## Lipid changes in rat supraspinatus muscle 30 days after rotator cuff tear versus day 0

Both supraspinatus tendons of rats were torn surgically. Left supraspinatus muscle taken 30 days after the tear was compared with muscle taken at the time of surgery, by reversed-phase LC-MS lipidomics in positive ion mode. The muscle is unloaded once its tendon is detached and usually wastes and takes up fat over the following weeks.

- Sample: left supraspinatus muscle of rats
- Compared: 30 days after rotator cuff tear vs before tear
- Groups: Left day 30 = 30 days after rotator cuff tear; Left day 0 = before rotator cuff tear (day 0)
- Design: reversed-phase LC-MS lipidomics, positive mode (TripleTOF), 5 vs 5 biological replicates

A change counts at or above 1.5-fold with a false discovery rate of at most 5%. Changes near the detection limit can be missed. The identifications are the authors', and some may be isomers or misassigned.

Of 461 compounds compared, 42 were higher and 48 lower in “Left day 30” than in “Left day 0”.

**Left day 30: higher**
TG 40:1: 12x, q=0.009; TG 54:9: 11x, q=0.03; TG 58:11: 9.5x, q=0.01; TG 42:1: 9.4x, q=0.005; TG 46:3: 9x, q=0.03; TG 52:7: 8.9x, q=0.04; TG 62:14: 8.6x, q=0.005; TG 54:8: 7.6x, q=0.04; TG 42:2: 7.6x, q=0.01; TG 60:12: 7.5x, q=0.006; TG 46:2: 7.2x, q=0.02; TG 44:2: 6.9x, q=0.03; TG 44:1: 6.5x, q=0.009; TG 56:9: 6.3x, q=0.05; TG 58:10: 5.7x, q=0.02; TG 48:3: 5.7x, q=0.03; TG 60:11: 5.3x, q=0.005; TG 62:13: 4x, q=0.03; TG 42:0: 4x, q=0.01; TG 48:2: 3.4x, q=0.04; TG 60:10: 3.3x, q=0.01; TG 58:9: 3.2x, q=0.02; TG 55:6: 3x, q=0.01; PE 32:2: 3x, q=0.04; TG 60:7: 2.8x, q=0.04; CE 18:1: 2.8x, q=0.03; PC 32:1: 2.7x, q=0.009.
TG 48:1: 2.6x, q=0.02; TG 60:9: 2.4x, q=0.03; TG 46:1: 2.3x, q=0.03; TG 58:8: 2.3x, q=0.02; TG 62:11: 2.2x, q=0.04; PE 34:3: 2x, q=0.04; PC 30:1: 2x, q=0.03; SM 42:2: 2x, q=0.006; PC 44:5: 2x, q=0.05; PE 32:1: 1.9x, q=0.02; PE P-36:4: 1.8x, q=0.02; SM 35:2: 1.8x, q=0.04; SM 34:1: 1.8x, q=0.01; PE P-36:5: 1.6x, q=0.05; PC 32:2: 1.6x, q=0.03.

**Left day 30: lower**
PC 44:6: 6.3x, q=0.02; PE 40:6: 4.3x, q=0.006; LPE 22:6: 3.7x, q=0.05; PC 40:8: 3.5x, q=0.005; PC 44:12: 3.4x, q=0.01; PC 40:6: 3.4x, q=0.02; PC 42:11: 3.4x, q=0.005; PC 39:6: 3.2x, q=0.01; PC 42:9: 3.1x, q=0.006; PC 42:10: 3x, q=0.009; SM 38:4: 3x, q=0.01; PE 40:8: 3x, q=0.01; PC 37:6: 2.9x, q=0.01; PC 39:7: 2.7x, q=0.005; PC 40:7: 2.7x, q=0.005; PC 40:9: 2.6x, q=0.01.
PC 42:8: 2.6x, q=0.005; PC 39:5: 2.5x, q=0.005; LPC 18:3: 2.4x, q=0.02; PE 41:6: 2.3x, q=0.02; PC 40:5: 2.3x, q=0.006; PC 37:7: 2.3x, q=0.006; DG 34:0: 2.2x, q=0.02; PE P-35:0: 2.2x, q=0.02; PE 38:2: 2.2x, q=0.006; DG 40:8: 2.2x, q=0.006; PC 37:4: 2.2x, q=0.006; PE 42:7: 2.1x, q=0.006; PE 40:5: 2.1x, q=0.009; PC 17:0: 2.1x, q=0.04; PC 35:5: 2.1x, q=0.02; PE 39:6: 2.1x, q=0.009.
PC 41:6: 2.1x, q=0.03; PE 42:10: 2x, q=0.02; SM 37:1: 2x, q=0.01; PC 40:10: 1.9x, q=0.03; PE P-34:0: 1.9x, q=0.04; DG 33:0: 1.9x, q=0.04; PE P-38:6: 1.8x, q=0.03; TG 52:3: 1.8x, q=0.03; PE P-40:5: 1.8x, q=0.03; PE P-34:2: 1.7x, q=0.04; PC 37:3: 1.7x, q=0.03; PE 34:0: 1.7x, q=0.03; DG 40:5: 1.7x, q=0.03; DG 36:0: 1.6x, q=0.04; PC 42:7: 1.6x, q=0.03; PC 34:0: 1.5x, q=0.04.

Triacylglycerols dominate the increases, reaching about 12-fold for TG 40:1. The decreases are concentrated in phosphatidylcholines with long polyunsaturated chains, such as PC 44:6, PC 44:12 and PC 42:11, together with PE 40:6 and LPE 22:6. This pattern suggests that neutral storage fat expands while polyunsaturated membrane phospholipids of the muscle fibres decline.